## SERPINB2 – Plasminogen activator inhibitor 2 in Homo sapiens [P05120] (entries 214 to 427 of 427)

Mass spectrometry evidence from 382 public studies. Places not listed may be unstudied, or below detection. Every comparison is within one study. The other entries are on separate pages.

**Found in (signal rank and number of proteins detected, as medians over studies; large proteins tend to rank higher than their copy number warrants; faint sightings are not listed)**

• THP-1 macrophages  #3600 of 5600 (1 study)
• cancer cell lines  #3900 of 6600 (1 study)
• valve interstitial cells  #4200 of 7600 (1 study)
• SIG-M5 cells  #3700 of 5800 (1 study)
• blood outgrowth endothelial cells  #4400 of 8300 (1 study)
• colon goblet cells  #4100 of 6800 (1 study)
• A673 cells  #3900 of 6300 (1 study)
• CD34+ hematopoietic stem/progenitor cells  #4200 of 7000 (1 study)
• pancreatic stroma  #3700 of 5300 (1 study)
• mobilized peripheral blood CD34+ cells  #4700 of 8300 (1 study)
• ovarian tumor  #4900 of 8900 (1 study)
• cardiac organoids  #4200 of 6600 (1 study)
• enteroids  #4100 of 6300 (1 study)
• K029A cells  #4300 of 6600 (1 study)
• renal proximal tubular epithelial cells  #4600 of 7500 (1 study)
• HEK293 cells  #4700 of 7200 (1 study)
• gastric cancer cell lines  #5000 of 7500 (1 study)
• HT-1080 cells  #5300 of 8200 (3 studies, 110 to 5600)
• colon organoids  #5200 of 7400 (1 study)
• MD55A3 cells  #5300 of 7700 (1 study)
• OPM-2 cells  #5700 of 8100 (1 study)
• Huh7 cells  #6800 of 11000 (1 study)
• LS180 cells  #7400 of 11000 (1 study)

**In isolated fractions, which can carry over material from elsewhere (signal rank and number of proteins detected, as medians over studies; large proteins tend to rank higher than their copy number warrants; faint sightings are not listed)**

• HPDE cells, culture medium  #22 of 2000 (1 study)
• HS-5 cells, culture medium  #27 of 1900 (1 study)
• bone marrow mesenchymal stem cells, culture medium  #62 of 870 (1 study)
• keratinocytes, integrin adhesion complexes  #85 of 1500 (1 study)
• circulating angiogenic cells, culture medium  #83 of 1100 (1 study)
• cancer-associated fibroblasts, culture medium  #180 of 4100 (1 study)
• HaCaT cells, culture medium  #110 of 1100 (3 studies, 84 to 160)
• keratinocytes, culture medium  #140 of 1600 (1 study)
• monocyte-derived macrophages, cell surface  #110 of 890 (1 study)
• hTERT-RPE1 cells, culture medium  #92 of 540 (1 study)
• RPE-1 cells, culture medium  #81 of 410 (1 study)
• HBEC34-KT cells, culture medium  #150 of 1400 (1 study)
• WI-26 fibroblasts, culture medium  #190 of 2000 (1 study)
• salivary pellicle, pellicle  #94 of 450 (1 study)
• amniotic epithelial cells, culture medium  #150 of 890 (1 study)
• IMR-90 cells, lysosomes  #190 of 1300 (1 study)
• A431 cells, culture medium  #180 of 1100 (1 study)
• bronchial epithelial cells, mucus  #360 of 4000 (1 study)
• placenta, culture medium  #140 of 490 (1 study)
• BxPC-3 cells, culture medium  #320 of 2600 (1 study)
• nasal epithelial cells, mucus  #420 of 4000 (1 study)
• pancreatic stellate cells, culture medium  #310 of 2100 (1 study)
• AsPC-1 cells, culture medium  #250 of 1300 (1 study)
• adipose-derived mesenchymal stromal cells, culture medium  #210 of 880 (3 studies, 200 to 460)
• pancreatic cancer cell lines, culture medium  #450 of 4100 (1 study)
• U937 cells, culture medium  #330 of 2100 (1 study)
• HNSCC cell lines, culture medium  #390 of 3000 (1 study)
• placenta, extracellular matrix  #250 of 1100 (1 study)
• lung cancer cell lines, culture medium  #560 of 4100 (1 study)
• foreskin fibroblasts, cytoplasm  #670 of 5900 (1 study)
• mesenchymal stem cells, culture medium  #270 of 950 (1 study)
• amniotic fluid, depleted of abundant proteins (Homo sapiens with Human cytomegalovirus)  #280 of 960 (1 study)
• fibroblasts, culture medium  #360 of 1300 (1 study)
• glioblastoma cells, culture medium  #550 of 2400 (1 study)
• colorectal cancer cell lines, culture medium  #720 of 4100 (1 study)
• DOK cells, migrasomes  #560 of 2300 (1 study)
• colorectal cancer organoids, culture medium  #710 of 3700 (1 study)
• amniotic fluid, extracellular vesicles  #710 of 3400 (3 studies, 390 to 800)
• HUVEC, culture medium  #700 of 3100 (1 study)
• IMR-90 cells, soluble fraction  #1100 of 7100 (1 study)
• N/TERT keratinocytes, cell surface  #830 of 2800 (1 study)
• engineered vascular tissue, soluble extract  #1600 of 8100 (1 study)
• engineered vascular tissue, ECM-enriched extract (guanidine)  #1600 of 7800 (1 study)

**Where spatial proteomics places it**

• cytosol  SGBS preadipocytes, HaCaT cells

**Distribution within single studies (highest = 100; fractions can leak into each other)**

• pleura cancer cell lines 100, urinary tract cancer cells 17, autonomic ganglia cancer cell lines 16, thyroid cancer cells 11, down to endometrium cancer cell lines 1
• HCC1937 cells 100, HCC70 cells 99, HCC1954 cells 89, HCC1569 cells 23, down to MCF7 cells 14
• SUM149PT cells 100, BT-20 cells 14, CAL-51 cells 8, HCC1143 cells 7, down to T47D cells 5
• HCC1937 cells 100, MDA-MB-231 cells 97, MDA-MB-468 cells 49, HCC1599 cells 26, down to HCC2157 cells 22
• SCC61 cells 100, SQ20B cells 1, JSQ-3 cells 1
• hepatic stellate cells 100, liver sinusoidal endothelial cells 42, Kupffer cells 33
• foreskin fibroblasts 100, induced pluripotent stem cells 6, embryoid bodies 5
• foreskin fibroblasts 100, embryoid bodies 13, embryonic stem cells 12
• foreskin fibroblasts 100, embryoid bodies 14, embryonic stem cells 12
• U-937 cells 100, PL-21 cells 97, MM1 cells 23, Mono-Mac-6 cells 23, down to PLB-985 cells 1
• Jurkat cells 100, MOLT-13 cells 41, CCRF-SB cells 39, COG-LL-356h cells 33, down to COG-LL-394h cells 3
• SU.86.86 cells 100
• HUVEC 100, iPSC-derived endothelial cells 2
• CAL-33 cells 100, SK-N-AS cells 69, Jurkat cells 16
• RPE1 cells 100, U2OS cells 3, HEK293T cells 1, HCT116 cells 1
• SNU-387 cells 100, SNU-182 cells 2, PH5CH hepatocytes 1, HepG2 cells 1, down to Hep3B cells 1
• A431 cells 100, SK-MEL-147 cells 57
• cancer-associated fibroblasts culture medium 100, lung cancer cell lines culture medium 42, colorectal cancer cell lines culture medium 35, pancreatic cancer cell lines culture medium 35
• SW1990 cells 100, HPAC cells 2, MIA PaCa-2 cells 1
• SNU-387 cells 100, SNU-182 cells 2, PH5CH cells 1, PH5CH-LTm cells 1, down to Hep3B cells 1
• pancreatic stellate cells 100, PANC-1 and stellate cell co-culture 33
• pancreatic stellate cells 100, PANC-1 and stellate cell co-culture 22
• ES-2 cells 100
• NOMO-1 cells 100
• fractions of MDA-MB-231 cells: large extracellular vesicles 100, motile vesicles 56, blebbisomes 26, small extracellular vesicles 16

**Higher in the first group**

• human 5637 bladder cancer cells; gemcitabine-resistant derivative vs parental line: 55-fold (n=2)
• human 5637 bladder cancer cells; cisplatin-resistant derivative vs parental line: 64-fold (n=3)
• human 5637 bladder cancer cells; gemcitabine plus cisplatin-resistant derivative vs parental line: 24-fold (n=3)
• human A673 Ewing sarcoma cells with doxycycline-inducible EWSR1-FLI1 shRNA; doxycycline-induced EWSR1-FLI1 knockdown vs untreated: 1.7-fold (n=3)
• extracellular vesicles isolated from human amniotic fluid; term vs second trimester gestation: 1.7-fold (n=6)
• primary normal human bronchial epithelial cells (NHBE) grown in culture; DZNep vs vehicle, mock-infected: 1.8-fold (n=6)
• primary normal human bronchial epithelial cells (NHBE) grown in culture; SARS-CoV infection vs mock, both vehicle-treated: 2-fold (n=6)
• primary normal human bronchial epithelial cells (NHBE) grown in culture; SARS-CoV-2 infection vs mock, both vehicle-treated: 2.8-fold (n=6)
• human Calu-3 cells; SARS-CoV-2 infection (24 h) vs mock: 2.6-fold (n=3)
• pan-cytokeratin-positive keratinocytes laser-microdissected from FFPE skin biopsies of people; toxic epidermal necrolysis vs healthy skin: 2.2-fold (n=5)
• esophageal biopsies from people; active eosinophilic esophagitis vs controls without active disease: 1.6-fold (n=15)
• human HaCaT keratinocyte cell line; conditioned medium from UVA-irradiated NHEK vs from non-irradiated NHEK: 1.6-fold (n=7)
• human HEK293 wild-type cells; hypoxia (1% O2, 1 week) vs normoxia (21% O2): quantified only in Hypoxia (n=3)
• human HL-60 clone 15 cells; sodium butyrate (0.5 mM, 5 days) vs undifferentiated: 2-fold (n=4)
• human HL-60 clone 15 cells; sodium butyrate plus IL-5 (5 days) vs undifferentiated: 2-fold (n=4)
• human HT-1080 fibrosarcoma cells; elesclomol with CuCl2 vs vehicle (DMSO): 1.6-fold (n=3)
• human HT-1080 cells; PSTK knockout vs wild type: 3-fold (n=5)
• human HT-1080 cells; PSTK knockout vs wild type, both treated with BSO: 3.1-fold (n=5)
• human hTERT-RPE-1 cells synchronised with palbociclib; 10 h (G2) vs 0 h after release from palbociclib arrest: 1.4-fold (n=2)
• human hTERT-RPE-1 cells synchronised with palbociclib; 15 h (M/early G1) vs 0 h after release from palbociclib arrest: 1.3-fold (n=2)
• NP-40-insoluble fraction of human IMR90 lung fibroblasts; replicative senescent vs proliferative: 1.9-fold (n=4)
• NP-40-insoluble fraction of human IMR90 lung fibroblasts; replicative senescent vs proliferative, both ATP-supplemented: 1.7-fold (n=4)
• NP-40-soluble fraction of human IMR90 lung fibroblasts; replicative senescent vs proliferative: 1.7-fold (n=4)
• NP-40-soluble fraction of human IMR90 lung fibroblasts; replicative senescent vs proliferative, both ATP-supplemented: 2-fold (n=4)
• total lysate of human IMR90 lung fibroblasts; replicative senescent vs proliferative: 1.6-fold (n=4)
• proliferative early-passage human IMR90 lung fibroblasts; Inflachromene (5 days) vs untreated: 1.6-fold (n=3)
• proliferative early-passage human IMR90 lung fibroblasts; hydrogen peroxide (2 h, lysed 24 h later) vs untreated: 1.8-fold (n=3)
• human IMR90 lung fibroblasts; replicative senescence vs proliferative cells: 2.4-fold (n=4)
• human IMR90 lung fibroblasts; replicative senescence vs proliferative: 2.6-fold (n=4)
• human IMR90 lung fibroblasts; replicative senescence vs proliferative, both treated with 8 uM Bortezomib for 4 h: 2.8-fold (n=4)
• decellularized extracellular matrix deposited by iPSC-derived cardiac fibroblasts; pro-fibrotic conditions (no bFGF, higher seeding density) vs control (bFGF): 2.9-fold (n=3)
• human JMSU1 bladder cancer cells; erdafitinib-resistant vs parental: 5.9-fold (n=3)
• human K029A melanoma cells; chronic BRAF-inhibitor resistant vs parental, both DMSO-treated: 1.9-fold (n=3)
• early-stage non-small cell lung cancer tumours; squamous cell carcinoma vs adenocarcinoma: 2.1-fold (n=32)
• human MDA-MB-231 breast cancer cells; palbociclib (7 days) vs DMSO, serum-free medium for the last 24 h: 1.7-fold (n=3)
• primary human monocyte-derived macrophages differentiated in vitro from blood CD14+ monocytes; M2a (M-CSF, then IL-4 and IL-13) vs M1 (GM-CSF, then LPS and IFN-γ): 9.7-fold (n=4)
• primary human monocyte-derived macrophages differentiated in vitro from blood CD14+ monocytes; M2c (M-CSF, then IL-10) vs M1 (GM-CSF, then LPS and IFN-γ): 12-fold (n=4)
• monocyte-derived myeloid cells from healthy human blood donors; CAF-induced MDSC vs immature dendritic cells: 2.2-fold (n=3)
• human OVCAR-8 ovarian cancer cells; ATG9A knockout vs sgGAL4 control: 4-fold (n=3)
• pancreatic cells differentiated in vitro from human embryonic stem cell line HUES8; day 59 duct-like organoids vs day 13 pancreatic progenitors: 12-fold (n=3)
• bioprinted 3D vascularized placenta barrier tissue models made from primary human trophoblasts and stroma cells; late-stage vs early-stage model: 2.6-fold (n=3)
• conditioned medium of placenta-derived mesenchymal stromal cells from human donors; IL-1β priming vs unprimed: 2.8-fold (n=3)
• human RC-K8 lymphoma cell clones; ZNF217 knockout vs wild type: 6.6-fold (n=4)
• human induced pluripotent stem cell-derived retinal pigment epithelium monolayers; 12 h after enzymatic dissociation vs undissociated monolayer: 2.4-fold (n=3)
• human induced pluripotent stem cell-derived retinal pigment epithelium monolayers; 48 h after enzymatic dissociation vs undissociated monolayer: 1.8-fold (n=3)
• human RPE1 cells arrested in G1 with palbociclib; palbociclib 6 days vs 2 days: 1.4-fold (n=3)
• human RPE1 cells arrested in G1 with palbociclib; palbociclib alone (enlarged) vs palbociclib plus Torin1 for 6 days: 3.4-fold (n=3)
• in vitro differentiated human SGBS adipocytes; 10 µM TBBPA vs DMSO (4 days): 1.8-fold (n=4)
• in vitro differentiated human SGBS adipocytes; 10 µM TCBPA vs DMSO (4 days): 1.8-fold (n=4)
• in vitro differentiated human SGBS adipocytes; 10 µM TBBPA vs DMSO (8 days): 3.8-fold (n=4)
• in vitro differentiated human SGBS adipocytes; 10 µM TCBPA vs DMSO (8 days): 2.6-fold (n=4)
• full-thickness skin biopsies from leg wounds of healthy older adults; 2 days after wounding vs 1 day after wounding: 1.4-fold (n=14)
• full-thickness skin biopsies from leg wounds of healthy older adults; 7 days after wounding vs 1 day after wounding: 1.7-fold (n=14)
• sputum of people with cystic fibrosis; ELX/TEZ/IVA treatment vs baseline before treatment: 2.5-fold (n=23)
• human SUM159 breast cancer cells; MZ1-resistant vs parental: 8-fold (n=4)
• PMA-differentiated human THP-1 macrophages vs human THP-1 cells; PMA-differentiated M0 macrophages vs undifferentiated THP-1 monocytes: quantified only in M0 (n=3)
• human U1 promonocytic cells latently infected with HIV-1; prostratin vs untreated: 6.2-fold (n=3)
• human U1 promonocytic cells latently infected with HIV-1; DON plus prostratin vs untreated: 1.6-fold (n=3)
• human UM-Chor1 chordoma cells expressing Cas9; TBXT-inhibiting DARPin D4 vs control DARPin E3_5, both with IGFBP3 knockout: 11-fold (n=3)
• tissue-engineered human veins; reconditioning with whole blood vs decellularized: 3.8-fold (n=15)
• secreted proteins in culture medium of human WI-26 fibroblasts; GRASP55 knockout vs wild type: 2.7-fold (n=4)

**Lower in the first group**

• human 22Rv1 prostate cancer cells vs human RWPE-1 benign prostate epithelial cells; 22Rv1 prostate cancer cells vs benign RWPE-1 cells, both in MEM: quantified only in RWPE-1 MEM (n=3)
• human A1847 ovarian cancer cells; dBET6-resistant vs parental: 5.6-fold (n=4)
• human A1847 ovarian cancer cells; thalidomide-degrader-resistant vs parental: 290-fold (n=4)
• human AC16 cardiomyocyte cell line cells; shRPL3 with RPL3L expression vs parental RPL3-expressing cells, both with doxycycline for 8 days: 1.5-fold (n=3)
• conditioned medium of human adipocytes differentiated in culture from adipose-derived stem cells; HSL siRNA knockdown vs control GFP siRNA: 1.9-fold (n=8)
• primary human alveolar type 2 epithelial cells cultured in decellularized human lung slices (newly synthesized proteins); TGF-β1 (2 ng/ml, days 7-13) vs untreated, both at day 13: quantified only in healthy day 13 (n=4)
• human acute myeloid leukemia cells sorted by cell-cycle state; quiescent (G0) vs cycling (G1): 4.8-fold (n=3)
• normal human dermal fibroblasts cultured in vitro; conversion into adipocyte-like cells vs non-converted fibroblasts: 5.4-fold (n=6)
• adipocytes differentiated in culture from stromal vascular fraction cells of human subcutaneous adipose tissue; rosiglitazone vs solvent control: 2.4-fold (n=7)
• pan-cytokeratin-positive keratinocytes laser-microdissected from FFPE skin biopsies of people; DRESS vs healthy skin: 1.5-fold (n=5)
• esophageal biopsies from humans; Barrett's esophagus vs normal esophagus: 3.2-fold (n=5)
• microdissected parenchymal regions of pancreas from pancreatic ductal adenocarcinoma patients; neoplastic parenchyma vs histologically healthy acinar parenchyma: 2.3-fold (n=9)
• human HaCaT keratinocyte cells transduced with lentiviral shRNA; filaggrin shRNA knockdown vs scrambled shRNA control: 5.5-fold (n=4)
• human HEK293 cells; alternative oxidase expression vs none, in COX4I1/COX4I2 knockout cells: 9.3-fold (n=3, technical repeats)
• human embryonic stem cell-derived skeletal muscle myotubes (GENEA016 line) differentiated in culture; testosterone, follistatin and myokine cocktail combined vs untreated: 2.2-fold (n=3)
• human embryonic stem cell-derived skeletal muscle myotubes (GENEA016 line) differentiated in culture; follistatin vs untreated: 2.2-fold (n=3)
• secreted proteins in serum-free conditioned medium of human HS-5 bone marrow stromal cells; LYN knockout vs wild type: 4.5-fold (n=3)
• ionizing radiation-induced senescent human hTERT RPE-1 cells; PRDX6 siRNA vs non-targeting siRNA, in senescent cells: 3.6-fold (n=8)
• proliferative early-passage human IMR90 lung fibroblasts; serum starvation (0.01% FBS, 1 day) vs complete medium: 2.5-fold (n=3)
• human induced pluripotent stem cells 201B7 vs human dermal fibroblasts HDF1388 in culture; iPSC 201B7 vs parental dermal fibroblasts: quantified only in Fibroblasts (n=3)
• laser-microdissected inner epidermis (excluding stratum corneum) of human skin biopsies; lesional psoriasis skin vs healthy control skin: 1.9-fold (n=8)
• human induced pluripotent stem cells differentiated into keratinocytes in culture; passage 0 vs day 17 of differentiation: 5.8-fold (n=5)
• human K029A melanoma cells; pitavastatin (24 h) vs DMSO, in BRAF-inhibitor resistant cells: 1.3-fold (n=3)
• monocyte-derived myeloid cells from healthy human blood donors vs monocytes from healthy human blood donors; M1 macrophages vs monocytes: 4.9-fold (n=3)
• monocyte-derived myeloid cells from healthy human blood donors vs monocytes from healthy human blood donors; M2 macrophages vs monocytes: 12-fold (n=3)
• human macrophages cultured on type I collagen; M2a vs M1 polarization, both in 3D collagen gel: 9.7-fold (n=2)
• human MDA-MB-231 breast cancer cells; NEDD4 siRNA knockdown vs control siRNA: 1.4-fold (n=3)
• serum-free culture medium of human MDA-MB-231 breast cancer cells; palbociclib (7 days) vs DMSO: 1.4-fold (n=3)
• human MEG-01 megakaryoblastic cells; wild-type FLI1 overexpression vs empty vector: 2.4-fold (n=4)
• in vitro polarized macrophages derived from blood monocytes of healthy donors; M1 polarization (LPS + IFN-gamma) vs M2 polarization (IL-4 + IL-13): 4.7-fold (n=3)
• human OE33 oesophageal adenocarcinoma cells; radioresistant OE33R vs parental radiosensitive OE33P: 4.3-fold (n=4)
• human PC3 prostate cancer cells vs human RWPE-1 benign prostate epithelial cells; PC3 prostate cancer cells vs benign RWPE-1 cells, both in MEM: 3-fold (n=3)
• human RWPE-1 benign prostate epithelial cells; KSFM vs MEM culture medium in RWPE-1 cells: 2.7-fold (n=3)
• human SW620 colorectal adenocarcinoma cells vs human SW480 colorectal adenocarcinoma cells; SW620 vs SW480 cells: 1.4-fold (n=3)
• human T24 bladder cancer cells; gemcitabine plus cisplatin-resistant derivative vs parental line: 8-fold (n=3)
• PMA-differentiated human THP-1 macrophages; MVA infection (12 h) vs mock-infected (12 h): 2-fold (n=2)
• PMA-differentiated human THP-1 macrophages; MVA infection with cytosine arabinoside (12 h) vs mock-infected (12 h): 2.1-fold (n=2)
• human WPMY-1 prostate stromal cells; miR-141 overexpression vs scrambled control: 2.3-fold (n=3)

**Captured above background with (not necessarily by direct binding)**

• affinity purifications from immortalized normal human astrocytes; CCDC88A-ALK pull-down vs empty vector pull-down: 8.8-fold (n=3)
• affinity purifications from immortalized normal human astrocytes; PPP1CB-ALK pull-down vs empty vector pull-down: 2.3-fold (n=3)
• streptavidin BioID pull-downs from human LX-2 hepatic stellate cells; BirA-YAP pull-down vs BirA empty: 2.1-fold (n=3)
• streptavidin pull-downs from human cells with doxycycline-induced NRAS Q61R expression after 14 days of senescence induction; 673A-MA probe pull-down vs DMSO no-probe control: 6.2-fold (n=4)

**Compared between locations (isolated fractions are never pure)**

• Homo sapiens A549 cells; late vs early endosomes, infected without amphotericin B: 2.2-fold higher (n=3)
• archival FFPE triple-negative breast cancer tissue, laser-microdissected cellular neighborhoods; immune-enriched vs tumor-enriched cellular neighborhood: 3.3-fold higher (n=4)
• Homo sapiens culture medium; CAF secretome vs colorectal cancer cell secretome: 2.6-fold higher (n=9)
• Homo sapiens CD4+ T cells; nucleus vs cytosol, resting cells: 2.4-fold higher (n=3)
• Homo sapiens; embryonic stem cells vs foreskin fibroblasts: quantified only in Fibroblasts (n=3)
• laser-capture microdissected formalin-fixed lung tissue from humans; fibroblastic foci vs IPF alveoli: 46-fold lower (n=12)
• Homo sapiens; fibroblasts vs iPSCs: 16-fold higher (n=3)
• Homo sapiens; foreskin fibroblasts vs H9 embryonic stem cells: 8.3-fold higher (n=3)
• Homo sapiens; foreskin fibroblasts vs HS980 embryonic stem cells: 8.1-fold higher (n=3)
• Homo sapiens foreskin fibroblasts; nuclear vs cytoplasmic fraction, mock-infected: 9.8-fold lower (n=3)
• Homo sapiens; immortalized HCMEC/D3 cells vs primary HBMVEC: 13-fold lower (n=3)
• Homo sapiens; hepatic stellate cells vs hepatocytes: quantified only in Stellate cells (n=3)
• Homo sapiens; low-density vs normal-density neutrophils, both from G-CSF-treated donors: 3-fold lower (n=6)
• Homo sapiens; U-937 cells vs Jurkat cells: 15-fold higher (n=3, technical repeats)
• Homo sapiens; whole adipose tissue vs stromal vascular fraction: 5.9-fold higher (n=7)

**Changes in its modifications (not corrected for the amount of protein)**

• S134 phosphorylation (P05120): human RPE-1 retinal pigment epithelial cells; DYRK1A(WT)-SFB overexpression vs parental: 1.9-fold lower (n=4)
• S89 phosphorylation (P05120): human retinal pigment epithelial cells; USP7 inhibitor (4 h) vs untreated: 1.5-fold higher (n=2)
• S89 phosphorylation (P05120): human retinal pigment epithelial cells; okadaic acid vs untreated: 1.6-fold higher (n=3)
• T72 phosphorylation (P05120): human HaCaT cells; 10% serum (10 min) vs untreated: 26-fold higher (n=4)